## Rattus norvegicus Sort1 (Sortilin)

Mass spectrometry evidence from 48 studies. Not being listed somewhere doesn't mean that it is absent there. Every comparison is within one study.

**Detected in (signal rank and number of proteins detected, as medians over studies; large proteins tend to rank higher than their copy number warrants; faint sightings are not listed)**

- cerebrospinal fluid; no. 240 of 480 (1 study)
- trigeminal ganglion; no. 1100 of 4800 (1 study)
- lung; no. 1300 of 5100 (3 studies, 1100 to 1700)
- lateral septum; no. 1200 of 3800 (1 study)
- submandibular gland; no. 1400 of 4700 (1 study)
- cerebral cortex; no. 1300 of 3900 (1 study)
- primitive heart tube; no. 1900 of 7100 (1 study)
- hippocampus; no. 1600 of 4600 (8 studies, middle half 1400 to 1700)
- frontal cortex; no. 1800 of 5800 (2 studies, 1700 to 1800)
- spinal cord; no. 1700 of 5500 (4 studies, 1400 to 2000)
- medial prefrontal cortex; no. 1600 of 4500 (1 study)
- neocortex; no. 1400 of 3300 (1 study)
- neurointermediate lobe of pituitary; no. 2200 of 7400 (2 studies, 2000 to 2500)
- spleen; no. 1300 of 2600 (1 study)
- Sertoli cells; no. 1800 of 4400 (1 study)
- cerebellar white matter; no. 1900 of 4900 (1 study)
- heart primordium; no. 2300 of 7200 (1 study)
- urine; no. 1200 of 1900 (1 study)
- brain; no. 1700 of 3300 (6 studies, 1100 to 2500)
- testis; no. 1700 of 2900 (3 studies, 1300 to 2000)
- medial amygdala; no. 2100 of 4500 (1 study)
- left atrium; no. 2500 of 5600 (1 study)
- right atrium; no. 2600 of 5700 (1 study)
- nucleus accumbens; no. 2600 of 5900 (2 studies, 2600 to 2700)
- spermatids; no. 2300 of 4200 (1 study)
- spermatocytes; no. 2500 of 4300 (1 study)
- PC12 cells; no. 2300 of 3600 (1 study)
- oligodendrocyte precursor cells; no. 2300 of 3400 (1 study)
- cardiomyocytes; no. 2900 of 5500 (1 study)
- cortical neurons; no. 2700 of 4700 (1 study)
- R28 cells; no. 2700 of 4200 (1 study)
- cerebellum molecular layer; no. 3000 of 5100 (1 study)
- NR8383 cells; no. 3300 of 6000 (1 study)
- kidney; no. 4000 of 7300 (3 studies, 3100 to 4100)
- heart; no. 4100 of 6500 (2 studies, 3800 to 4400)
- INS-1E cells; no. 5500 of 10000 (1 study)

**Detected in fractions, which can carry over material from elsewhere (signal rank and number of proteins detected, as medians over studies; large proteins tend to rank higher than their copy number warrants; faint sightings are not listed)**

- L6 myoblasts, membranes; no. 490 of 6200 (1 study)
- cortical neurons, cell surface; no. 240 of 830 (1 study)
- frontal cortex, synaptosomes; no. 1200 of 6700 (1 study)

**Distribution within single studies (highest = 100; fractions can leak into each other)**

- right atrium 100, left atrium 95, left ventricle 21, right ventricle 17
- brain 100, lung 67, testis 56, spleen 42, down to kidney 13
- lung 100, testis 86, kidney 39, skeletal muscle 33

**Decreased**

- angiotumoroid (tumor cells plus microvascular fragments) vs microvascular fragment spheroid [angiotumoroids of primary rat breast tumor cells co-cultured with adipose-derived microvascular fragments in low-attachment culture vs spheroids of rat adipose-derived microvascular fragments grown in low-attachment culture]: quantified only in MVF spheroid (n=4)
- 3 days of differentiation vs undifferentiated myoblasts [membrane-enriched fraction of rat L6 myoblast cell line differentiated into myotubes]: 2.1-fold (n=3)
- 7-day myotubes vs undifferentiated myoblasts [membrane-enriched fraction of rat L6 myoblast cell line differentiated into myotubes]: 2.7-fold (n=3)
- Tbx18 transduction vs GFP transduction [neonatal rat ventricular myocytes in culture]: 1.6-fold (n=5)
- iE-DAP (24 h) vs untreated [rat alveolar macrophage NR8383 cells]: 2.5-fold (n=4)

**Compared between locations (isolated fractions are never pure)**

- cytoplasm vs total lysate [Rattus norvegicus INS-1E cells]: 4.5-fold lower (n=3)
- kidney vs lung [Rattus norvegicus]: 3.8-fold lower (n=8, technical repeats)
- left atrium vs left ventricle [heart tissue of rats]: 4.5-fold higher (n=3)
- lung vs kidney [Rattus norvegicus]: 2.3-fold higher (n=4)
- right atrium vs right ventricle [heart tissue of rats]: 5.6-fold higher (n=3)
- testis vs kidney [Rattus norvegicus]: 2.3-fold higher (n=4)